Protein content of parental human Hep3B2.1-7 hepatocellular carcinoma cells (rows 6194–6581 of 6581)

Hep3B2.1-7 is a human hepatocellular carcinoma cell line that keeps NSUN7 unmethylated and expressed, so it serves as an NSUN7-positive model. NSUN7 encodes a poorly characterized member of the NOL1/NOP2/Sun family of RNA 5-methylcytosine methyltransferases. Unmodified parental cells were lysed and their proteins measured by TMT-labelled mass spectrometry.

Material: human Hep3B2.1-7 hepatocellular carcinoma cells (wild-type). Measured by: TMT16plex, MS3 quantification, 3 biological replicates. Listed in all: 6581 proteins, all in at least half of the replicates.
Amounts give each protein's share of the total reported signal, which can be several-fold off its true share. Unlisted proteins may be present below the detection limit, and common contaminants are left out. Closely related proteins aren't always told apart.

* Cyclic AMP-dependent transcription factor ATF-1 (ATF1): 3 ppm
* Single Ig IL-1-related receptor (SIGIRR): 3 ppm
* Metal transporter CNNM4 (CNNM4): 3 ppm
* Chromodomain-helicase-DNA-binding protein 6 (CHD6): 3 ppm
* Glucocorticoid modulatory element-binding protein 1 (GMEB1): 3 ppm
* Zinc finger protein 275 (ZNF275): 3 ppm
* Spindlin interactor and repressor of chromatin-binding protein (SPINDOC): 3 ppm
* S phase cyclin A-associated protein in the endoplasmic reticulum (SCAPER): 3 ppm
* Gamma-tubulin complex component 5 (TUBGCP5): 3 ppm
* Pantothenate kinase 1 (PANK1): 3 ppm
* Unconventional myosin-X (MYO10): 3 ppm
* FYVE, RhoGEF and PH domain-containing protein 6 (FGD6): 3 ppm
* Proline-rich protein 12 (PRR12): 2.9 ppm
* Plastin-2 (LCP1): 2.9 ppm
* Inositol-trisphosphate 3-kinase C (ITPKC): 2.9 ppm
* Tubulin-specific chaperone cofactor E-like protein (TBCEL): 2.9 ppm
* Mitogen-activated protein kinase kinase kinase 4 (MAP3K4): 2.9 ppm
* G protein-coupled receptor kinase 6 (GRK6): 2.9 ppm
* Zinc finger protein Rlf (RLF): 2.9 ppm
* Prostaglandin reductase 3 (PTGR3): 2.9 ppm
* Coiled-coil domain-containing protein 174 (CCDC174): 2.9 ppm
* Zinc finger and BTB domain-containing protein 21 (ZBTB21): 2.9 ppm
* Phosphatidylcholine:ceramide cholinephosphotransferase 1 (SGMS1): 2.9 ppm
* BAG family molecular chaperone regulator 1 (BAG1): 2.9 ppm
* Ectonucleoside triphosphate diphosphohydrolase 6 (ENTPD6): 2.9 ppm
* UDP-sugar transporter protein SLC35A5 (SLC35A5): 2.9 ppm
* Serine/threonine-protein phosphatase 2B catalytic subunit gamma isoform (PPP3CC): 2.9 ppm
* Cochlin (COCH): 2.9 ppm
* Mediator of RNA polymerase II transcription subunit 10 (MED10): 2.9 ppm
* Phosphatidylinositol 4-phosphate 3-kinase C2 domain-containing subunit beta (PIK3C2B): 2.9 ppm
* Diphthine--ammonia ligase (DPH6): 2.9 ppm
* Ubiquitin carboxyl-terminal hydrolase MINDY-3 (MINDY3): 2.8 ppm
* P2X purinoceptor 4 (P2RX4): 2.8 ppm
* Serine/threonine-protein kinase ULK1 (ULK1): 2.8 ppm
* Zinc finger protein 131 (ZNF131): 2.8 ppm
* WD repeat and coiled-coil-containing protein (WDCP): 2.8 ppm
* Centromere protein I (CENPI): 2.8 ppm
* Fermitin family homolog 1 (FERMT1): 2.8 ppm
* ADP-ribosylation factor-related protein 1 (ARFRP1): 2.8 ppm
* Vacuolar protein sorting-associated protein 37C (VPS37C): 2.8 ppm
* Synaptopodin (SYNPO): 2.8 ppm
* WASH complex subunit 2C (WASHC2C): 2.8 ppm
* Host cell factor 2 (HCFC2): 2.8 ppm
* Protein Shroom1 (SHROOM1): 2.8 ppm
* Ubinuclein-1 (UBN1): 2.7 ppm
* Xylosyl- and glucuronyltransferase LARGE2 (LARGE2): 2.7 ppm
* Antiviral innate immune response effector IFIT1 (IFIT1): 2.7 ppm
* TIR domain-containing adapter molecule 1 (TICAM1): 2.7 ppm
* ER membrane protein complex subunit 10 (EMC10): 2.7 ppm
* E3 ubiquitin-protein ligase RNF5 (RNF5): 2.7 ppm
* E3 ubiquitin-protein ligase RAD18 (RAD18): 2.7 ppm
* Serine/threonine-protein kinase 35 (STK35): 2.7 ppm
* ETS domain-containing protein Elk-1 (ELK1): 2.7 ppm
* BOS complex subunit NOMO3 (NOMO3): 2.7 ppm
* Apoptosis-stimulating of p53 protein 1 (PPP1R13B): 2.7 ppm
* Methyl-CpG-binding domain protein 4 (MBD4): 2.7 ppm
* Organic anion transporter 7 (SLC22A9): 2.7 ppm
* Phosphomannomutase 1 (PMM1): 2.7 ppm
* POTE ankyrin domain family member F (POTEF): 2.7 ppm
* Transforming growth factor-beta receptor-associated protein 1 (TGFBRAP1): 2.7 ppm
* RING finger protein 37 (UBOX5): 2.6 ppm
* Heterogeneous nuclear ribonucleoprotein C-like 1 (HNRNPCL1): 2.6 ppm
* Glutathione S-transferase C-terminal domain-containing protein (GSTCD): 2.6 ppm
* Denticleless protein homolog (DTL): 2.6 ppm
* Phosphatidylinositol 3-kinase regulatory subunit alpha (PIK3R1): 2.6 ppm
* Metalloproteinase inhibitor 2 (TIMP2): 2.6 ppm
* Dihydropyrimidinase-related protein 4 (DPYSL4): 2.6 ppm
* TBC1 domain family member 1 (TBC1D1): 2.6 ppm
* Vesicle-associated membrane protein 2 (VAMP2): 2.6 ppm
* Serine/threonine-protein kinase D1 (PRKD1): 2.6 ppm
* Ubiquitin carboxyl-terminal hydrolase 22 (USP22): 2.6 ppm
* Zinc finger protein 574 (ZNF574): 2.6 ppm
* Protein cereblon (CRBN): 2.6 ppm
* Kelch repeat and BTB domain-containing protein 2 (KBTBD2): 2.6 ppm
* Protein FAM171A2 (FAM171A2): 2.6 ppm
* Protein fem-1 homolog B (FEM1B): 2.6 ppm
* Cilia- and flagella-associated protein 97 (CFAP97): 2.6 ppm
* Cytosolic carboxypeptidase 1 (AGTPBP1): 2.6 ppm
* Protein HEXIM2 (HEXIM2): 2.5 ppm
* DNA excision repair protein ERCC-1 (ERCC1): 2.5 ppm
* Tubulin beta-1 chain (TUBB1): 2.5 ppm
* Protein WWC2 (WWC2): 2.5 ppm
* Patatin-like phospholipase domain-containing protein 4 (PNPLA4): 2.5 ppm
* Autophagy-related protein 2 homolog A (ATG2A): 2.5 ppm
* Sterol regulatory element-binding protein 2 (SREBF2): 2.5 ppm
* A-kinase anchor protein 11 (AKAP11): 2.5 ppm
* CDGSH iron-sulfur domain-containing protein 3, mitochondrial (CISD3): 2.5 ppm
* Bombesin receptor-activated protein C6orf89 (C6orf89): 2.5 ppm
* Tumor protein p63-regulated gene 1-like protein (TPRG1L): 2.5 ppm
* Zinc transporter 6 (SLC30A6): 2.5 ppm
* Transcription elongation factor A protein-like 1 (TCEAL1): 2.5 ppm
* 3'-5' RNA nuclease TATDN2 (TATDN2): 2.5 ppm
* Serine/threonine-protein kinase WNK4 (WNK4): 2.5 ppm
* Transport and Golgi organization protein 2 homolog (TANGO2): 2.4 ppm
* Neurexin-3-beta (NRXN3): 2.4 ppm
* Calmodulin-regulated spectrin-associated protein 1 (CAMSAP1): 2.4 ppm
* Ral guanine nucleotide dissociation stimulator-like 2 (RGL2): 2.4 ppm
* Tumor necrosis factor alpha-induced protein 8 (TNFAIP8): 2.4 ppm
* Histone lysine demethylase PHF8 (PHF8): 2.4 ppm
* AMSH-like protease (STAMBPL1): 2.4 ppm
* Inositol-trisphosphate 3-kinase B (ITPKB): 2.4 ppm
* Protein bicaudal D homolog 1 (BICD1): 2.3 ppm
* Actin, cytoplasmic 1 (ACTB): 2.3 ppm
* Androgen-induced gene 1 protein (AIG1): 2.3 ppm
* Trophoblast glycoprotein (TPBG): 2.3 ppm
* Lysosomal thioesterase PPT2 (PPT2): 2.3 ppm
* E3 SUMO-protein ligase PIAS3 (PIAS3): 2.3 ppm
* DENN domain-containing protein 1A (DENND1A): 2.3 ppm
* Sodium- and chloride-dependent GABA transporter 3 (SLC6A11): 2.3 ppm
* UDP-glucuronosyltransferase 2A3 (UGT2A3): 2.3 ppm
* E3 ubiquitin-protein ligase SHPRH (SHPRH): 2.3 ppm
* LIM domain kinase 1 (LIMK1): 2.3 ppm
* RalA-binding protein 1 (RALBP1): 2.3 ppm
* TBC1 domain family member 22B (TBC1D22B): 2.3 ppm
* NGFI-A-binding protein 2 (NAB2): 2.3 ppm
* Proline/serine-rich coiled-coil protein 1 (PSRC1): 2.3 ppm
* Monocarboxylate transporter 10 (SLC16A10): 2.3 ppm
* Alpha-1-syntrophin (SNTA1): 2.3 ppm
* Sulfate transporter (SLC26A2): 2.2 ppm
* ATP-dependent DNA helicase Q4 (RECQL4): 2.2 ppm
* Zinc finger protein 93 (ZNF93): 2.2 ppm
* Zinc finger C3H1 domain-containing protein (ZFC3H1): 2.2 ppm
* Neurofilament medium polypeptide (NEFM): 2.2 ppm
* UAP56-interacting factor (FYTTD1): 2.2 ppm
* Leucine-zipper-like transcriptional regulator 1 (LZTR1): 2.2 ppm
* Proteinase-activated receptor 1 (F2R): 2.2 ppm
* DNA repair protein XRCC3 (XRCC3): 2.2 ppm
* E3 ubiquitin-protein ligase RNF169 (RNF169): 2.2 ppm
* Cytoplasmic tRNA 2-thiolation protein 1 (CTU1): 2.2 ppm
* PABIR family member 2 (PABIR2): 2.2 ppm
* UPF0688 protein C1orf174 (C1orf174): 2.2 ppm
* Ubiquitin carboxyl-terminal hydrolase 54 (USP54): 2.2 ppm
* F-box/LRR-repeat protein 6 (FBXL6): 2.2 ppm
* F-box only protein 11 (FBXO11): 2.2 ppm
* Selenoprotein N (SELENON): 2.2 ppm
* Protein Aster-A (GRAMD1A): 2.1 ppm
* Cysteine protease ATG4A (ATG4A): 2.1 ppm
* NADH-ubiquinone oxidoreductase chain 1 (MT-ND1): 2.1 ppm
* Codanin-1 (CDAN1): 2.1 ppm
* Ephrin type-A receptor 4 (EPHA4): 2.1 ppm
* AP-4 complex subunit mu-1 (AP4M1): 2.1 ppm
* Mammalian ependymin-related protein 1 (EPDR1): 2.1 ppm
* ADP-ribosylation factor-like protein 8A (ARL8A): 2.1 ppm
* Elongator complex protein 6 (ELP6): 2.1 ppm
* Ribosomal protein uL24-like (RPL26L1): 2.1 ppm
* Transcriptional enhancer factor TEF-1 (TEAD1): 2.1 ppm
* Neurogenic locus notch homolog protein 1 (NOTCH1): 2.1 ppm
* Exostosin-1 (EXT1): 2.1 ppm
* BCL2/adenovirus E1B 19 kDa protein-interacting protein 2 (BNIP2): 2.1 ppm
* Ubiquitin-conjugating enzyme E2 D1 (UBE2D1): 2.1 ppm
* Homeobox protein Meis2 (MEIS2): 2.1 ppm
* Rho guanine nucleotide exchange factor 35 (ARHGEF35): 2.1 ppm
* RNA-binding region-containing protein 3 (RNPC3): 2.1 ppm
* TBC1 domain family member 20 (TBC1D20): 2 ppm
* Protein transport protein Sec61 subunit alpha isoform 2 (SEC61A2): 2 ppm
* Pleckstrin homology domain-containing family A member 3 (PLEKHA3): 2 ppm
* Tyrosine-protein kinase ABL1 (ABL1): 2 ppm
* Three-prime repair exonuclease 1 (TREX1): 2 ppm
* Zinc finger protein 12 (ZNF12): 2 ppm
* Kinesin-like protein KIF3C (KIF3C): 2 ppm
* Ubiquitin carboxyl-terminal hydrolase 1 (USP1): 2 ppm
* NACHT, LRR and PYD domains-containing protein 10 (NLRP10): 2 ppm
* Protein O-linked-mannose beta-1,4-N-acetylglucosaminyltransferase 2 (POMGNT2): 2 ppm
* Caskin-2 (CASKIN2): 2 ppm
* Serine/threonine-protein kinase PAK 6 (PAK6): 2 ppm
* Caspase recruitment domain-containing protein 16 (CARD16): 2 ppm
* Small ribosomal subunit protein eS4, Y isoform 1 (RPS4Y1): 2 ppm
* F-box-like/WD repeat-containing protein TBL1X (TBL1X): 2 ppm
* Thymosin beta-10 (TMSB10): 2 ppm, detected in 2 of 3
* Fanconi anemia group A protein (FANCA): 2 ppm
* BLOC-1-related complex subunit 7 (BORCS7): 2 ppm
* Collagen alpha-1(II) chain (COL2A1): 2 ppm
* Twinkle mtDNA helicase (TWNK): 2 ppm
* Chromosome transmission fidelity protein 8 homolog (CHTF8): 1.9 ppm
* Frizzled-6 (FZD6): 1.9 ppm
* SH3KBP1-binding protein 1 (SHKBP1): 1.9 ppm
* Serine/threonine-protein kinase LMTK2 (LMTK2): 1.9 ppm
* Transmembrane protein 40 (TMEM40): 1.9 ppm
* BRCA1-associated RING domain protein 1 (BARD1): 1.9 ppm
* tRNA (guanosine(18)-2'-O)-methyltransferase TARBP1 (TARBP1): 1.9 ppm
* RELT-like protein 1 (RELL1): 1.9 ppm
* Corepressor interacting with RBPJ 1 (CIR1): 1.9 ppm
* CCR4-NOT transcription complex subunit 6-like (CNOT6L): 1.9 ppm
* Zinc finger and BTB domain-containing protein 24 (ZBTB24): 1.8 ppm
* Paired amphipathic helix protein Sin3b (SIN3B): 1.8 ppm
* Ribosomal protein eL42-like (RPL36AL): 1.8 ppm
* E3 ubiquitin-protein ligase Jade-2 (JADE2): 1.8 ppm
* Lysosomal cobalamin transport escort protein LMBD1 (LMBRD1): 1.8 ppm
* Actin, cytoplasmic 2 (ACTG1): 1.8 ppm
* Nischarin (NISCH): 1.8 ppm
* Zinc finger protein 397 (ZNF397): 1.8 ppm
* EVI5-like protein (EVI5L): 1.7 ppm
* Zinc finger protein 646 (ZNF646): 1.7 ppm
* Homeobox protein SIX5 (SIX5): 1.7 ppm
* DCN1-like protein 3 (DCUN1D3): 1.7 ppm
* Ataxin-7 (ATXN7): 1.7 ppm
* Tropomodulin-1 (TMOD1): 1.7 ppm
* Rootletin (CROCC): 1.7 ppm
* Pre-B-cell leukemia transcription factor 1 (PBX1): 1.7 ppm
* Sulfotransferase 1A4 (SULT1A4): 1.7 ppm
* Polypeptide N-acetylgalactosaminyltransferase 4 (GALNT4): 1.7 ppm
* Transforming growth factor beta-1 proprotein (TGFB1): 1.7 ppm
* Kelch repeat and BTB domain-containing protein 4 (KBTBD4): 1.7 ppm
* Suppressor APC domain-containing protein 2 (SAPCD2): 1.7 ppm
* Transmembrane and ubiquitin-like domain-containing protein 2 (TMUB2): 1.7 ppm
* Diacylglycerol kinase zeta (DGKZ): 1.7 ppm
* TSC22 domain family protein 1 (TSC22D1): 1.7 ppm
* Protein FAM210B, mitochondrial (FAM210B): 1.7 ppm
* Origin recognition complex subunit 1 (ORC1): 1.6 ppm
* Tetraspanin-10 (TSPAN10): 1.6 ppm
* S-adenosylmethionine decarboxylase proenzyme (AMD1): 1.6 ppm
* Leucine repeat adapter protein 25 (FAM89B): 1.6 ppm
* GON-4-like protein (GON4L): 1.6 ppm
* Elongator complex protein 5 (ELP5): 1.6 ppm
* Transducin-like enhancer protein 4 (TLE4): 1.6 ppm
* Protein FAM241B (FAM241B): 1.6 ppm
* ATR-interacting protein (ATRIP): 1.6 ppm
* TBC1 domain family member 25 (TBC1D25): 1.6 ppm
* Ankyrin repeat domain-containing protein 1 (ANKRD1): 1.6 ppm
* BCL-6 corepressor (BCOR): 1.6 ppm
* Receptor-type tyrosine-protein phosphatase mu (PTPRM): 1.6 ppm
* Neuron navigator 1 (NAV1): 1.5 ppm
* Aprataxin and PNK-like factor (APLF): 1.5 ppm
* Beta-actin-like protein 2 (ACTBL2): 1.5 ppm
* Ubiquitin carboxyl-terminal hydrolase 9Y (USP9Y): 1.5 ppm
* Calcium/calmodulin-dependent protein kinase kinase 2 (CAMKK2): 1.5 ppm
* Protein FAM76B (FAM76B): 1.5 ppm
* GMP reductase 1 (GMPR): 1.5 ppm
* Protein NCBP2AS2 (NCBP2AS2): 1.5 ppm
* SH2B adapter protein 1 (SH2B1): 1.5 ppm
* Putative nascent polypeptide-associated complex subunit alpha-like protein (NACA4P): 1.5 ppm
* Liver carboxylesterase 1 (CES1): 1.5 ppm
* Rho GTPase-activating protein 11A (ARHGAP11A): 1.5 ppm
* snRNA-activating protein complex subunit 4 (SNAPC4): 1.5 ppm
* NEDD4-like E3 ubiquitin-protein ligase WWP1 (WWP1): 1.5 ppm
* Zinc finger protein 808 (ZNF808): 1.5 ppm
* cAMP and cAMP-inhibited cGMP 3',5'-cyclic phosphodiesterase 10A (PDE10A): 1.5 ppm
* Claspin (CLSPN): 1.5 ppm
* GRB2-associated-binding protein 1 (GAB1): 1.5 ppm
* Calcium/calmodulin-dependent protein kinase type II subunit gamma (CAMK2G): 1.5 ppm
* Methionyl-tRNA formyltransferase, mitochondrial (MTFMT): 1.4 ppm
* Glycosylated lysosomal membrane protein (GLMP): 1.4 ppm
* DNA replication ATP-dependent helicase/nuclease DNA2 (DNA2): 1.4 ppm
* ERO1-like protein beta (ERO1B): 1.4 ppm
* Tudor domain-containing protein 3 (TDRD3): 1.4 ppm
* Protein KHNYN (KHNYN): 1.4 ppm
* Diphosphoinositol polyphosphate phosphohydrolase 2 (NUDT4): 1.4 ppm
* Di-N-acetylchitobiase (CTBS): 1.4 ppm
* Nuclear factor of activated T-cells, cytoplasmic 1 (NFATC1): 1.4 ppm
* Zinc finger protein 185 (ZNF185): 1.4 ppm
* cTAGE family member 2 (CTAGE1): 1.4 ppm
* Rho guanine nucleotide exchange factor 17 (ARHGEF17): 1.3 ppm
* Uridine-cytidine kinase 1 (UCK1): 1.3 ppm
* Zinc finger protein 136 (ZNF136): 1.3 ppm
* Rabenosyn-5 (RBSN): 1.3 ppm
* Volume-regulated anion channel subunit LRRC8C (LRRC8C): 1.3 ppm
* Zinc finger protein 7 (ZNF7): 1.3 ppm
* Separin (ESPL1): 1.3 ppm
* Cytoplasmic dynein 2 heavy chain 1 (DYNC2H1): 1.3 ppm
* Histone-lysine N-methyltransferase SUV39H1 (SUV39H1): 1.3 ppm
* Homocysteine-responsive endoplasmic reticulum-resident ubiquitin-like domain member 1 protein (HERPUD1): 1.3 ppm
* TBC1 domain family member 8B (TBC1D8B): 1.3 ppm
* Flt3-interacting zinc finger protein 1 (FIZ1): 1.3 ppm
* L-lactate dehydrogenase B chain (LDHB): 1.3 ppm
* Microtubule-associated serine/threonine-protein kinase 3 (MAST3): 1.3 ppm
* RNA-binding protein with multiple splicing 2 (RBPMS2): 1.3 ppm
* Neogenin (NEO1): 1.3 ppm
* Gremlin-1 (GREM1): 1.3 ppm
* Myosin-11 (MYH11): 1.3 ppm
* MARVEL domain-containing protein 2 (MARVELD2): 1.3 ppm
* 14-3-3 protein sigma (SFN): 1.3 ppm
* AP-5 complex subunit sigma-1 (AP5S1): 1.2 ppm
* E3 ubiquitin-protein ligase RLIM (RLIM): 1.2 ppm
* Serine palmitoyltransferase 3 (SPTLC3): 1.2 ppm
* Zinc finger protein 184 (ZNF184): 1.2 ppm
* Hereditary hemochromatosis protein (HFE): 1.2 ppm
* Casein kinase I isoform epsilon (CSNK1E): 1.2 ppm
* Plexin-A3 (PLXNA3): 1.2 ppm
* Histone deacetylase 4 (HDAC4): 1.2 ppm
* Matrix metalloproteinase-15 (MMP15): 1.2 ppm
* Serine/threonine-protein kinase B-raf (BRAF): 1.2 ppm
* RNA-binding motif protein, X-linked-like-3 (RBMXL3): 1.2 ppm
* Voltage-dependent calcium channel subunit alpha-2/delta-1 (CACNA2D1): 1.2 ppm
* Collagen alpha-1(XII) chain (COL12A1): 1.1 ppm
* Bromodomain and WD repeat-containing protein 3 (BRWD3): 1.1 ppm
* Rap guanine nucleotide exchange factor 1 (RAPGEF1): 1.1 ppm
* Sterile alpha motif domain-containing protein 9 (SAMD9): 1.1 ppm
* Adenomatous polyposis coli protein (APC): 1.1 ppm
* Prolyl 3-hydroxylase 3 (P3H3): 1.1 ppm
* Probable phospholipid-transporting ATPase IIB (ATP9B): 1.1 ppm
* 5'-AMP-activated protein kinase subunit gamma-2 (PRKAG2): 1.1 ppm
* Plexin-D1 (PLXND1): 1.1 ppm
* EF-hand domain-containing protein D1 (EFHD1): 1.1 ppm
* Copine-7 (CPNE7): 1.1 ppm
* 2-oxoglutarate dehydrogenase-like, mitochondrial (OGDHL): 1 ppm
* Urea transporter 1 (SLC14A1): 1 ppm
* Zinc finger FYVE domain-containing protein 26 (ZFYVE26): 1 ppm
* Importin subunit alpha-6 (KPNA5): 1 ppm
* Coiled-coil domain-containing protein 92 (CCDC92): 1 ppm
* Histone-lysine N-methyltransferase 2C (KMT2C): 1 ppm
* F-BAR and double SH3 domains protein 2 (FCHSD2): 1 ppm
* ZZ-type zinc finger-containing protein 3 (ZZZ3): 0.98 ppm
* SH3 and PX domain-containing protein 2A (SH3PXD2A): 0.97 ppm
* MAGUK p55 subfamily member 2 (MPP2): 0.95 ppm
* Zinc finger protein 805 (ZNF805): 0.93 ppm
* Zinc finger protein 264 (ZNF264): 0.93 ppm
* Insulin-like growth factor-binding protein 4 (IGFBP4): 0.92 ppm
* Lysine-specific demethylase 3A (KDM3A): 0.92 ppm
* Zinc finger protein 30 homolog (ZFP30): 0.91 ppm
* Zinc finger protein 82 homolog (ZFP82): 0.91 ppm
* Cytohesin-2 (CYTH2): 0.88 ppm
* Cytohesin-3 (CYTH3): 0.88 ppm
* Dehydrodolichyl diphosphate synthase complex subunit NUS1 (NUS1): 0.86 ppm
* Centrosomal protein of 85 kDa (CEP85): 0.86 ppm
* Dedicator of cytokinesis protein 11 (DOCK11): 0.85 ppm
* DNA dC->dU-editing enzyme APOBEC-3F (APOBEC3F): 0.85 ppm
* Transcriptional enhancer factor TEF-5 (TEAD3): 0.84 ppm
* Ras-related C3 botulinum toxin substrate 3 (RAC3): 0.83 ppm
* Protein spire homolog 1 (SPIRE1): 0.83 ppm
* Nck-associated protein 5-like (NCKAP5L): 0.83 ppm
* TBC1 domain family member 2B (TBC1D2B): 0.82 ppm
* Cyclin-dependent kinase 8 (CDK8): 0.82 ppm
* Protein transport protein Sec31B (SEC31B): 0.82 ppm
* Partitioning defective 3 homolog B (PARD3B): 0.82 ppm
* DmX-like protein 1 (DMXL1): 0.81 ppm
* Olfactomedin-like protein 2A (OLFML2A): 0.8 ppm
* Zinc finger protein 76 (ZNF76): 0.79 ppm
* Endothelial zinc finger protein induced by tumor necrosis factor alpha (ZNF71): 0.78 ppm
* Y-box-binding protein 2 (YBX2): 0.78 ppm
* Centrosomal protein of 68 kDa (CEP68): 0.78 ppm
* Maestro heat-like repeat-containing protein family member 1 (MROH1): 0.77 ppm
* Phospholipid-transporting ATPase ABCA1 (ABCA1): 0.76 ppm
* BTB/POZ domain-containing protein 2 (BTBD2): 0.74 ppm
* Ubiquitin-conjugating enzyme E2 Q2 (UBE2Q2): 0.73 ppm, detected in 2 of 3
* Zinc finger protein 503 (ZNF503): 0.72 ppm
* Zinc finger and BTB domain-containing protein 41 (ZBTB41): 0.7 ppm
* Phosphoribosyltransferase domain-containing protein 1 (PRTFDC1): 0.67 ppm
* Diphosphoinositol polyphosphate phosphohydrolase NUDT4B (NUDT4B): 0.66 ppm
* Zinc finger protein 420 (ZNF420): 0.65 ppm
* Low-density lipoprotein receptor-related protein 8 (LRP8): 0.63 ppm
* Actin-binding LIM protein 2 (ABLIM2): 0.63 ppm
* Thrombospondin-2 (THBS2): 0.63 ppm
* Torsin-2A (TOR2A): 0.62 ppm
* Beta-arrestin-1 (ARRB1): 0.6 ppm
* Lysine-specific demethylase 5B (KDM5B): 0.58 ppm
* Ubiquinol-cytochrome c reductase complex assembly factor 4 (UQCC4): 0.56 ppm
* ETS-related transcription factor Elf-4 (ELF4): 0.55 ppm
* Mitochondrial glutamate carrier 2 (SLC25A18): 0.52 ppm
* F-box/LRR-repeat protein 15 (FBXL15): 0.52 ppm
* LIM and calponin homology domains-containing protein 1 (LIMCH1): 0.52 ppm
* Melanoma-associated antigen D4 (MAGED4): 0.51 ppm
* Putative segment polarity protein dishevelled homolog DVL1P1 (DVL1P1): 0.51 ppm
* Segment polarity protein dishevelled homolog DVL-1 (DVL1): 0.51 ppm
* Zinc finger protein 562 (ZNF562): 0.49 ppm
* Transcription factor SOX-6 (SOX6): 0.48 ppm
* cAMP-dependent protein kinase type II-beta regulatory subunit (PRKAR2B): 0.48 ppm
* WAS protein family homolog 6 (WASH6P): 0.48 ppm
* Presenilin-2 (PSEN2): 0.48 ppm
* Disco-interacting protein 2 homolog A (DIP2A): 0.47 ppm, detected in 2 of 3
* Peregrin (BRPF1): 0.47 ppm
* Serine/arginine-rich splicing factor 8 (SRSF8): 0.46 ppm
* Protein phosphatase 1 regulatory subunit 12B (PPP1R12B): 0.45 ppm
* E3 ubiquitin-protein ligase MIB2 (MIB2): 0.43 ppm
* Tyrosine-protein kinase Fyn (FYN): 0.42 ppm
* Transmembrane protein 51 (TMEM51): 0.39 ppm
* Rap guanine nucleotide exchange factor 2 (RAPGEF2): 0.38 ppm
* NEDD4-binding protein 2-like 1 (N4BP2L1): 0.37 ppm
* Inactive histone-lysine N-methyltransferase 2E (KMT2E): 0.36 ppm
* Zinc finger protein 160 (ZNF160): 0.33 ppm
* B-cell CLL/lymphoma 7 protein family member B (BCL7B): 0.33 ppm, detected in 2 of 3
* Serine/threonine-protein kinase Nek2 (NEK2): 0.31 ppm
* Zinc finger protein 37 homolog (ZFP37): 0.27 ppm
* Interferon-induced GTP-binding protein Mx2 (MX2): 0.26 ppm
* Interferon-induced GTP-binding protein Mx1 (MX1): 0.26 ppm
* Histone acetyltransferase KAT2B (KAT2B): 0.24 ppm
* E3 ubiquitin-protein ligase ZNRF1 (ZNRF1): 0.23 ppm, detected in 2 of 3
* Tensin-1 (TNS1): 0.22 ppm
* Kinesin heavy chain isoform 5C (KIF5C): 0.22 ppm
* Probable ATP-dependent RNA helicase DDX60-like (DDX60L): 0.2 ppm
* DENN domain-containing protein 2A (DENND2A): 0.19 ppm, detected in 2 of 3
* Zinc finger protein 391 (ZNF391): 0.16 ppm
* Zinc finger protein 33B (ZNF33B): 0.14 ppm
* Zinc finger protein 33A (ZNF33A): 0.14 ppm
* Microtubule-associated protein 1A (MAP1A): 0.14 ppm
* Trinucleotide repeat-containing gene 6C protein (TNRC6C): 0.14 ppm
* Histone-lysine N-methyltransferase SETD5 (SETD5): 0.1 ppm
* COUP transcription factor 1 (NR2F1): 0.07 ppm
* Transcription factor EB (TFEB): 0.065 ppm